## ZMO1370 N-carbamoylputrescine amidase in Zymomonas mobilis

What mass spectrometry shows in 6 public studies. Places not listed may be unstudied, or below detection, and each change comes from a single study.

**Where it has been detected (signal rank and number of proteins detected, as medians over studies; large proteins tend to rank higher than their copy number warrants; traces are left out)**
cultured cells	no. 500 of 1500 (6 studies, 440 to 740)

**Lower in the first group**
extracellular fraction (culture supernatant) of Zymomonas mobilis ZM4 expressing Caulobacter crescentus glycosyl hydrolase GH3 | cellobiose-adapted growth vs glucose growth | 1.6× (n=3)
extracellular fraction (culture supernatant) of Zymomonas mobilis ZM4 expressing Caulobacter crescentus glycosyl hydrolase GH3 | sucrose-adapted growth vs glucose growth | 1.8× (n=3)
Zymomonas mobilis ZM4 cultures grown anaerobically | 100% hydrolysate vs minimal medium | 1.6× (n=3)